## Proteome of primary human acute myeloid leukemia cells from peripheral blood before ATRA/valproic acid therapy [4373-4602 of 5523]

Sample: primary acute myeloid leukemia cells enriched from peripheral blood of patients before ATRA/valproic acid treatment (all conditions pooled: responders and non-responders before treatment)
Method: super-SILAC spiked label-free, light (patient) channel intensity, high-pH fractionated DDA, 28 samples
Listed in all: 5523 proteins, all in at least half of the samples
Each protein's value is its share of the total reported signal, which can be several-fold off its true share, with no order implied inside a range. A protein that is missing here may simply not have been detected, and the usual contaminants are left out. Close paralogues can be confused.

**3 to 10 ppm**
AAR2 [Q9Y312]
ACBD5 [Q5T8D3]
ADARB1 [P78563]
ADO [Q96SZ5]
ANKHD1 [Q8IWZ3]
ANKLE2 [Q86XL3]
ARFGAP1 [Q8N6T3]
ARHGAP31 [Q2M1Z3]
ARHGEF5 [Q12774]
ASF1B [Q9NVP2]
ATP11A [P98196]
ATP2B1 [P20020]
ATP2C1 [P98194]
BRD9 [Q9H8M2]
BRMS1 [Q9HCU9]
C19orf25 [Q9UFG5]
CAAP1 [Q9H8G2]
CASP10 [Q92851]
CCR1 [P32246]
CEPT1 [Q9Y6K0]
CGAS [Q8N884]
CLIP1 [P30622]
COG4 [Q9H9E3]
CRELD1 [Q96HD1]
CSNK1G2 [P78368]
CTDSP1 [Q9GZU7]
DSN1 [Q9H410]
DUSP12 [Q9UNI6]
EFEMP1 [Q12805]
EIF4E3 [Q8N5X7]
EMILIN2 [Q9BXX0]
ENGASE [Q8NFI3]
EXOC3 [O60645]
EXOC5 [O00471]
FAM111A [Q96PZ2]
FAM169A [Q9Y6X4]
GABARAPL2 [P60520]
GALE [Q14376]
GALK2 [Q01415]
GATC [O43716]
GGT1/GGT3P [P19440]
GPAT4 [Q86UL3]
GPATCH4 [Q5T3I0]
GTF2A2 [P52657]
GTPBP6 [O43824]
GZMH [P20718]
HERC2 [O95714]
HMG20B [Q9P0W2]
HMGN4 [O00479]
IDS [P22304]
IFIT3 [O14879]
INTS8 [Q75QN2]
ISCA2 [Q86U28]
ISCU [Q9H1K1]
ITGA6 [P23229]
JPT1 [Q9UK76]
KANSL1 [Q7Z3B3]
KANSL3 [Q9P2N6]
KAT8 [Q9H7Z6]
KDM1B [Q8NB78]
KIF2C [Q99661]
KIF4A [O95239]
KMT2C [Q8NEZ4]
LAGE3 [Q14657]
LCLAT1 [Q6UWP7]
LRRC7 [Q96NW7]
MAGED2 [Q9UNF1]
MAN1B1 [Q9UKM7]
MAPKAPK5 [Q8IW41]
MBP [P02686]
MED27 [Q6P2C8]
MED9 [Q9NWA0]
MICU1 [Q9BPX6]
MME [P08473]
MPRIP [Q6WCQ1]
MRPL18 [Q9H0U6]
MRPL20 [Q9BYC9]
MRPL32 [Q9BYC8]
MRPS21 [P82921]
MRPS24 [Q96EL2]
MT-CO3 [P00414]
MTARC1 [Q5VT66]
N4BP1 [O75113]
NADSYN1 [Q6IA69]
NAXD [Q8IW45]
NCDN [Q9UBB6]
NGLY1 [Q96IV0]
NKAP [Q8N5F7]
NR2C2 [P49116]
NSD2 [O96028]
NSMCE4A [Q9NXX6]
ORC5 [O43913]
OSBPL5 [Q9H0X9]
PAAF1 [Q9BRP4]
PARP10 [Q53GL7]
PGGT1B [P53609]
PHAX [Q9H814]
PHRF1 [Q9P1Y6]
PIP4K2B [P78356]
POLR2F [P61218]
POP7 [O75817]
PPP2R1B [P30154]
PPP3CB [P16298]
PPP4R1 [Q8TF05]
PSMG2 [Q969U7]
PTPN14 [Q15678]
RAB43 [Q86YS6]
RABEP2 [Q9H5N1]
RABGGTA [Q92696]
RBM45 [Q8IUH3]
RBMXL1 [Q96E39]
RETN [Q9HD89]
RIGI [O95786]
RNF170 [Q96K19]
RNF214 [Q8ND24]
RRAS [P10301]
SGSH [P51688]
SIGIRR [Q6IA17]
SLMAP [Q14BN4]
SLU7 [O95391]
SMIM20 [Q8N5G0]
SNX18 [Q96RF0]
SP110 [Q9HB58]
SPAG7 [O75391]
SRC [P12931]
STARD3NL [O95772]
STBD1 [O95210]
STK38 [Q15208]
SUPT7L [O94864]
SYNJ2BP [P57105]
SYNRG [Q9UMZ2]
TARBP1 [Q13395]
TESC [Q96BS2]
TEX30 [Q5JUR7]
TK2 [O00142]
TMEM147 [Q9BVK8]
TMEM14C [Q9P0S9]
TMEM65 [Q6PI78]
UBE2Q1 [Q7Z7E8]
UFSP2 [Q9NUQ7]
USP40 [Q9NVE5]
VPS37B [Q9H9H4]
VPS50 [Q96JG6]
WARS2 [Q9UGM6]
WDR37 [Q9Y2I8]
WDR55 [Q9H6Y2]
ZBTB7A [O95365]
ZDHHC13 [Q8IUH4]
ZDHHC3 [Q9NYG2]
ZFC3H1 [O60293]
ZNF428 [Q96B54]
ZNF516 [Q92618]
ZNF592 [Q92610]
ZNF706 [Q9Y5V0]
ZNF765/ZNF888/ZNF468/… [Q7L2R6]

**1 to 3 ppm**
AARSD1 [Q9BTE6]
ACP6 [Q9NPH0]
AFG2A [Q8NB90]
ALG8 [Q9BVK2]
ANKRD27 [Q96NW4]
ANTXR2 [P58335]
ARID4B [Q4LE39]
ATXN3 [P54252]
CAMK1 [Q14012]
CBR3 [O75828]
CCNH [P51946]
CCNY [Q8ND76]
CHCHD7 [Q9BUK0]
CHEK2 [O96017]
CHMP3 [Q9Y3E7]
CIZ1 [Q9ULV3]
COG5 [Q9UP83]
CTSL [P07711]
CYBRD1 [Q53TN4]
DDA1 [Q9BW61]
DTD1 [Q8TEA8]
DUSP11 [O75319]
DYNC1LI2 [O43237]
EIF2D [P41214]
EIF4EBP1 [Q13541]
ENO2 [P09104]
GATM [P50440]
GLMN [Q92990]
GNL1 [P36915]
GTF2H2C/GTF2H2 [Q6P1K8]
HLA-F [P30511]
HSPG2 [P98160]
KMT2B [Q9UMN6]
LRRK2 [Q5S007]
MAU2 [Q9Y6X3]
MCUB [Q9NWR8]
MED30 [Q96HR3]
MLF2 [Q15773]
MRPL30 [Q8TCC3]
NAF1 [Q96HR8]
NEK1 [Q96PY6]
OSCAR [Q8IYS5]
PIK3CG [P48736]
PIP4P2 [Q8N4L2]
PITPNM1 [O00562]
POMK [Q9H5K3]
POU2F1 [P14859]
PRR12 [Q9ULL5]
RAD9A [Q99638]
RAPGEF6 [Q8TEU7]
RCN3 [Q96D15]
RCOR3 [Q9P2K3]
RHEB [Q15382]
RNF31 [Q96EP0]
SIK2 [Q9H0K1]
SIRT3 [Q9NTG7]
SSH3 [Q8TE77]
TDRD7 [Q8NHU6]
TEX2 [Q8IWB9]
TFB1M [Q8WVM0]
TMEM70 [Q9BUB7]
TONSL [Q96HA7]
TP53I11 [O14683]
TRADD [Q15628]
TRIP6 [Q15654]
TTC27 [Q6P3X3]
UBE3C [Q15386]
UNG [P13051]
USP8 [P40818]
UTP11 [Q9Y3A2]
WIPI2 [Q9Y4P8]
YPEL5 [P62699]
ZMYND11 [Q15326]
ZNF609 [O15014]
ZNF668 [Q96K58]